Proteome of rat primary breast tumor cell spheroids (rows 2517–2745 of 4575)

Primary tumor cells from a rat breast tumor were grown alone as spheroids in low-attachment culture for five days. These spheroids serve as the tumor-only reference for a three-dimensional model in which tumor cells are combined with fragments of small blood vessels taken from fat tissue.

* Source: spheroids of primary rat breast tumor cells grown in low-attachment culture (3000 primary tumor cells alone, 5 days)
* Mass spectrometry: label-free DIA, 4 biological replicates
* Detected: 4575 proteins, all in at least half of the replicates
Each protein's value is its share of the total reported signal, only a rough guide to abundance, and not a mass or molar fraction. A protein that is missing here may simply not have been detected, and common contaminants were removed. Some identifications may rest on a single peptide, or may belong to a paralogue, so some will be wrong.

Rank	Gene	Protein name	Amount (ppm)	Found in
2517	Otulin	ubiquitinyl hydrolase 1	30	4/4
2518	Amacr	Alpha-methylacyl-CoA racemase	30	4/4
2519	Fam98a	Protein FAM98A	30	4/4
2520	Mrps23	Mitochondrial ribosomal protein S23	30	4/4
2521	Yme1l1	ATP-dependent zinc metalloprotease YME1L1	30	4/4
2522	Abraxas2	Abraxas 2, BRISC complex subunit	30	4/4
2523	Rabl6	RAB, member RAS oncogene family-like 6	30	4/4
2524	Galnt7	N-acetylgalactosaminyltransferase 7	30	4/4
2525	Bcat2	Branched-chain-amino-acid aminotransferase, mitochondrial	30	4/4
2526	Slc25a13	Electrogenic aspartate/glutamate antiporter SLC25A13, mitochondrial	30	3/4
2527	Tbc1d9b	TBC1 domain family member 9B	30	4/4
2528	Rabgap1	RAB GTPase activating protein 1	30	4/4
2529	Dhx29	ATP-dependent RNA helicase DHX29	30	4/4
2530	Masp1	Mannan-binding lectin serine protease 1	30	4/4
2531	Krtcap2	Dolichyl-diphosphooligosaccharide--protein glycosyltransferase subunit KCP2	30	4/4
2532	Rab2b	RAB2B, member RAS oncogene family	30	4/4
2533	Asrgl1	Isoaspartyl peptidase/L-asparaginase	30	4/4
2534	Ndufa10	NADH dehydrogenase [ubiquinone] 1 alpha subcomplex subunit 10, mitochondrial	30	4/4
2535	AABR07067339.1	Uncharacterized protein	30	3/4
2536	Fcgrt	IgG receptor FcRn large subunit p51	29	4/4
2537	Asph	Aspartate-beta-hydroxylase	29	4/4
2538	Tln2	Talin 2	29	4/4
2539	Itga8	Integrin subunit alpha 8	29	2/4
2540	Ilf3	Interleukin enhancer-binding factor 3	29	4/4
2541	Tnpo3	Transportin 3	29	4/4
2542	Dennd10	DENN domain containing 10	29	4/4
2543	Hnrnpa0	Heterogeneous nuclear ribonucleoprotein A0	29	4/4
2544	Lage3	Uncharacterized protein	29	3/4
2545	Armc10	Armadillo repeat-containing protein 10	29	4/4
2546	Actr10	Actin related protein 10	29	4/4
2547	Skic3	Tetratricopeptide repeat domain 37	29	4/4
2548	Acsf2	Medium-chain acyl-CoA ligase ACSF2, mitochondrial	29	4/4
2549	Vac14	Protein VAC14 homolog	29	4/4
2550	Angptl2	Angiopoietin-like 2	29	4/4
2551	GLTP	Glycolipid transfer protein	29	3/4
2552	Oplah	5-oxoprolinase	29	4/4
2553	Atp13a1	Endoplasmic reticulum transmembrane helix translocase	29	4/4
2554	Mrpl4	Mitochondrial ribosomal protein L4	29	4/4
2555	Znf622	Cytoplasmic 60S subunit biogenesis factor ZNF622	29	4/4
2556	Aldh1l2	10-formyltetrahydrofolate dehydrogenase	29	4/4
2557	Hsdl2	Hydroxysteroid dehydrogenase-like protein 2	29	4/4
2558	Rrm2	Ribonucleoside-diphosphate reductase subunit M2	29	3/4
2559	Tsfm	Elongation factor Ts, mitochondrial	29	4/4
2560	Creld1	Protein disulfide isomerase Creld1	29	4/4
2561	F13a1	Coagulation factor XIII A chain	29	3/4
2562	Coasy	Coenzyme A synthase	29	4/4
2563	Srsf11	Serine and arginine rich splicing factor 11	29	4/4
2564	Tor1a	Torsin-1A	28	4/4
2565	Tubg1	Tubulin gamma-1 chain	28	4/4
2566	Ugt1a1	UDP-glucuronosyltransferase 1A1	28	4/4
2567	Naa25	N-alpha-acetyltransferase 25, NatB auxiliary subunit	28	4/4
2568	Jagn1	Protein jagunal homolog 1	28	3/4
2569	Tyw1	tRNA 4-demethylwyosine synthase (AdoMet-dependent)	28	2/4
2570	Exog	Exo/endonuclease G	28	4/4
2571	Aup1	Lipid droplet-regulating VLDL assembly factor AUP1	28	4/4
2572	Osbpl8	Oxysterol-binding protein	28	4/4
2573	Cd82	CD82 antigen	28	4/4
2574	Pnpt1	polyribonucleotide nucleotidyltransferase	28	4/4
2575	Ndufa2	NADH dehydrogenase [ubiquinone] 1 alpha subcomplex subunit 2	28	4/4
2576	Wipf1	WAS/WASL-interacting protein family member 1	28	4/4
2577	Xrn2	5'-3' exoribonuclease	28	4/4
2578	Dctn5	Dynactin subunit 5	28	4/4
2579	Dars2	Aspartate--tRNA ligase, mitochondrial	28	4/4
2580	Itga3	Integrin alpha 3 variant A	28	4/4
2581	Dhrsx	Dehydrogenase/reductase X-linked	28	4/4
2582	Commd8	COMM domain containing 8	28	4/4
2583	Dhcr7	7-dehydrocholesterol reductase	28	4/4
2584	Cpd	Carboxypeptidase D	28	4/4
2585	Peds1	Plasmanylethanolamine desaturase 1	28	4/4
2586	Dctn4	Dynactin subunit 4	28	4/4
2587	Rufy1	RUN and FYVE domain containing 1	28	4/4
2588	Setd7	Histone-lysine N-methyltransferase SETD7	28	4/4
2589	Uhrf2	E3 ubiquitin-protein ligase UHRF	28	4/4
2590	Commd10	COMM domain containing 10	28	4/4
2591	Cacna2d1	Voltage-dependent calcium channel subunit alpha-2/delta-1	28	4/4
2592	Ppfia1	PTPRF interacting protein alpha 1	28	3/4
2593	Wdr45b	WD repeat domain 45B	27	4/4
2594	Tmem11	Transmembrane protein 11, mitochondrial	27	4/4
2595	Sf3b1	Splicing factor 3b, subunit 1	27	4/4
2596	Pmm1	Phosphomannomutase	27	4/4
2597	Degs1	Sphingolipid delta(4)-desaturase DES1	27	4/4
2598	Yipf6	Protein YIPF6	27	4/4
2599	Galt	Galactose-1-phosphate uridylyltransferase	27	4/4
2600	Amy2	Pancreatic alpha-amylase	27	3/4
2601	Ppm1b	Protein phosphatase 1B	27	4/4
2602	Bag5	BAG family molecular chaperone regulator 5	27	4/4
2603	Wipi2	WD repeat domain phosphoinositide-interacting protein 2	27	4/4
2604	Ptpn12	Tyrosine-protein phosphatase non-receptor type 12	27	4/4
2605	Vrk1	VRK serine/threonine kinase 1	27	4/4
2606	Nudt21	Cleavage and polyadenylation specificity factor subunit 5	27	4/4
2607	Mrpl45	Mitochondrial ribosomal protein L45	27	4/4
2608	Elmod2	ELMO domain containing 2	27	4/4
2609	Pin1	Peptidylprolyl cis/trans isomerase, NIMA-interacting 1	27	4/4
2610	Mrpl41	Large ribosomal subunit protein mL41	27	4/4
2611	Ilf2	Interleukin enhancer-binding factor 2	27	4/4
2612	Ids	Iduronate 2-sulfatase	27	4/4
2613	Bcl2l13	BCL2 like 13	27	4/4
2614	AABR07034438.1	UBX domain protein 7	27	4/4
2615	Gsdmd	Gasdermin D	27	4/4
2616	Map2k2	Dual specificity mitogen-activated protein kinase kinase 2	27	4/4
2617	Ddx42	DEAD-box helicase 42	27	4/4
2618	Brcc3	Lys-63-specific deubiquitinase BRCC36	27	4/4
2619	Triobp	TRIO and F-actin binding protein	27	4/4
2620	Ggcx	Vitamin K-dependent gamma-carboxylase	27	4/4
2621	Mvb12a	Multivesicular body subunit 12A	27	4/4
2622	Antxr2	Anthrax toxin receptor	27	4/4
2623	Rela	RELA proto-oncogene, NF-kB subunit	27	4/4
2624	Minpp1	Multiple inositol polyphosphate phosphatase 1	27	4/4
2625	Tspan31	Tetraspanin-31	27	4/4
2626	Pip4k2b	Phosphatidylinositol 5-phosphate 4-kinase type-2 beta	27	4/4
2627	Dr1	Protein Dr1	27	4/4
2628	Lox	Protein-lysine 6-oxidase	27	4/4
2629	Ssu72	RNA polymerase II subunit A C-terminal domain phosphatase SSU72	27	4/4
2630	Hsbp1	Heat shock factor-binding protein 1	26	4/4
2631	Hnrnpul1	Heterogeneous nuclear ribonucleoprotein U-like 1	26	4/4
2632	Lyz1	Lysozyme C-1	26	2/4
2633	Acadsb	Short/branched chain specific acyl-CoA dehydrogenase, mitochondrial	26	4/4
2634	Mcrip1	Mapk-regulated corepressor-interacting protein 1	26	4/4
2635	ENSRNOG00000066477	N-alpha-acetyltransferase 50	26	4/4
2636	Pabpn1	Poly(A) binding protein, nuclear 1	26	4/4
2637	Washc1	WASH complex subunit 1	26	4/4
2638	Phax	Phosphorylated adapter RNA export protein	26	4/4
2639	Man1b1	Endoplasmic reticulum mannosyl-oligosaccharide 1,2-alpha-mannosidase	26	3/4
2640	Ifi47	Interferon gamma inducible protein 47	26	4/4
2641	Gpr107	Protein GPR107	26	4/4
2642	Ankmy2	Ankyrin repeat and MYND domain containing 2	26	4/4
2643	Gtf3c5	General transcription factor IIIC subunit 5	26	2/4
2644	Nup155	Nuclear pore complex protein Nup155	26	4/4
2645	Cog5	Conserved oligomeric Golgi complex subunit 5	26	3/4
2646	Nt5c3b	7-methylguanosine phosphate-specific 5'-nucleotidase	26	4/4
2647	Mcl1	Induced myeloid leukemia cell differentiation protein Mcl-1 homolog	26	4/4
2648	Stx6	Syntaxin-6	26	4/4
2649	Mrpl19	Mitochondrial ribosomal protein L19	26	4/4
2650	Ddx46	Probable ATP-dependent RNA helicase DDX46	26	4/4
2651	Gtf2i	General transcription factor II-I	26	4/4
2652	Irf2bp2	Interferon regulatory factor 2 binding protein 2	26	4/4
2653	Gpx1	Glutathione peroxidase 1	26	4/4
2654	Arhgap22	Rho GTPase activating protein 22	26	4/4
2655	Gabarapl1/Gabarap	Gamma-aminobutyric acid receptor-associated protein-like 1	26	4/4
2656	Lmf2	Lipase maturation factor 2	26	4/4
2657	Ntmt1	N-terminal Xaa-Pro-Lys N-methyltransferase 1	26	4/4
2658	Arsl	Arylsulfatase E	26	4/4
2659	Lsm1	U6 snRNA-associated Sm-like protein LSm1	26	4/4
2660	Prpsap1	Phosphoribosyl pyrophosphate synthase-associated protein 1	26	4/4
2661	Agk	Acylglycerol kinase, mitochondrial	26	4/4
2662	Cyp51a1	Lanosterol 14-alpha demethylase	26	4/4
2663	Atp6ap2	Renin receptor	26	4/4
2664	Trip11	Thyroid hormone receptor interactor 11	26	4/4
2665	Rab4b	Ras-related protein Rab-4B	26	4/4
2666	Dysf	Dysferlin	26	4/4
2667	Tatdn1	TatD DNase domain containing 1	26	4/4
2668	Psmg2	Proteasome assembly chaperone 2	26	4/4
2669	Pld1	Phospholipase D1	26	4/4
2670	Gosr1	Golgi SNAP receptor complex member 1	26	4/4
2671	Bak1	BCL2-antagonist/killer 1	26	4/4
2672	Clptm1l	CLPTM1-like	26	4/4
2673	Riok3	Serine/threonine-protein kinase RIO3	26	4/4
2674	Puf60	Poly(U)-binding-splicing factor PUF60	26	4/4
2675	Tmem165	Putative divalent cation/proton antiporter TMEM165	26	4/4
2676	Gde1	Glycerophosphodiester phosphodiesterase 1	26	4/4
2677	Mocs2	Molybdopterin synthase catalytic subunit	26	4/4
2678	Cps1	Carbamoyl-phosphate synthase [ammonia], mitochondrial	26	3/4
2679	Selenof	Selenoprotein F	25	4/4
2680	F10	Coagulation factor X	25	3/4
2681	Snrpa1	Small nuclear ribonucleoprotein polypeptide A'	25	3/4
2682	Dynlt3	Dynein light chain Tctex-type 3	25	4/4
2683	Zw10	Centromere/kinetochore protein zw10 homolog	25	4/4
2684	Pum1	Pumilio RNA-binding family member 1	25	4/4
2685	Mrpl21	Mitochondrial ribosomal protein L21	25	4/4
2686	Pigt	Phosphatidylinositol glycan anchor biosynthesis, class T	25	4/4
2687	Fam241a	Family with sequence similarity 241 member A	25	4/4
2688	Ppif	Peptidyl-prolyl cis-trans isomerase F, mitochondrial	25	4/4
2689	Jtb	Protein JTB	25	4/4
2690	Enoph1	Enolase-phosphatase E1	25	4/4
2691	Rab22a	RAB22A, member RAS oncogene family	25	4/4
2692	Zng1	Zinc-regulated GTPase metalloprotein activator 1	25	4/4
2693	Sptlc1	Serine palmitoyltransferase 1	25	4/4
2694	Srpk1	SRSF protein kinase 1	25	2/4
2695	Mrpl27	Mitochondrial ribosomal protein L27	25	3/4
2696	Zfp36l1	mRNA decay activator protein ZFP36L1	25	4/4
2697	Ccdc115	Coiled-coil domain containing 115	25	4/4
2698	Ppfibp1	PPFIA binding protein 1	25	4/4
2699	Ptges2	Prostaglandin E synthase 2	25	4/4
2700	Naxd	ATP-dependent (S)-NAD(P)H-hydrate dehydratase	25	4/4
2701	Vps4a	Vacuolar protein sorting-associated protein 4A	25	4/4
2702	Map2k4	Dual specificity mitogen-activated protein kinase kinase 4	25	4/4
2703	Lims2	LIM and senescent cell antigen-like-containing domain protein	25	3/4
2704	Mrpl11	Large ribosomal subunit protein uL11m	25	4/4
2705	Fah	Fumarylacetoacetase	25	4/4
2706	Adi1	Acireductone dioxygenase	25	4/4
2707	Atg5	Autophagy protein 5	25	3/4
2708	Tcp11l1	T-complex 11 like 1	25	4/4
2709	Ppil3	Peptidyl-prolyl cis-trans isomerase-like 3	25	4/4
2710	Spryd7	SPRY domain-containing protein 7	25	3/4
2711	Clec2d11	C-type lectin domain family 2 member D11	25	3/4
2712	Txnrd2	Thioredoxin reductase 2, mitochondrial	25	4/4
2713	Pde12	2',5'-phosphodiesterase 12	25	4/4
2714	Emd	Emerin	25	4/4
2715	Vps11	Vacuolar protein sorting-associated protein 11 homolog	25	4/4
2716	Rmdn3	Regulator of microtubule dynamics protein 3	25	3/4
2717	Spart	Spartin	25	4/4
2718	Gpd1l1	Glycerol-3-phosphate dehydrogenase	25	4/4
2719	Dcun1d5	DCN1-like protein 5	25	4/4
2720	Insrr	Insulin receptor-related protein	25	2/4
2721	Agl	Glycogen debranching enzyme	25	4/4
2722	Trim25	Tripartite motif-containing 25	24	4/4
2723	Mrpl2	Large ribosomal subunit protein uL2m	24	3/4
2724	Mrpl58	Mitochondrial ribosomal protein L58	24	4/4
2725	Naa20	N(alpha)-acetyltransferase 20, NatB catalytic subunit	24	3/4
2726	Mrps9	Mitochondrial ribosomal protein S9	24	4/4
2727	Unc119b	Malectin	24	4/4
2728	Mrpl1	Mitochondrial ribosomal protein L1	24	3/4
2729	Gk	Glycerol kinase	24	4/4
2730	Efemp2	EGF containing fibulin extracellular matrix protein 2	24	4/4
2731	Man2a1	Alpha-mannosidase 2	24	4/4
2732	Ube2j1	Ubiquitin-conjugating enzyme E2, J1	24	4/4
2733	Timm21	Mitochondrial import inner membrane translocase subunit Tim21	24	3/4
2734	Kif2a	Kinesin-like protein KIF2A	24	4/4
2735	Golph3	Golgi phosphoprotein 3	24	4/4
2736	Plcb3	1-phosphatidylinositol 4,5-bisphosphate phosphodiesterase beta-3	24	3/4
2737	Atp8a1	Phospholipid-transporting ATPase	24	4/4
2738	Prnp	Major prion protein	24	4/4
2739	Sde2	UBL fusion protein SDE2	24	4/4
2740	Igfbp5	Insulin-like growth factor-binding protein 5	24	3/4
2741	Plxnb2	Plexin B2	24	4/4
2742	Dcp1a	5'-(N(7)-methylguanosine 5'-triphospho)-[mRNA] hydrolase	24	4/4
2743	Trip10	Cdc42-interacting protein 4	24	4/4
2744	Git2	ARF GTPase-activating protein GIT2	24	4/4
2745	Fzd1	Frizzled-1	24	3/4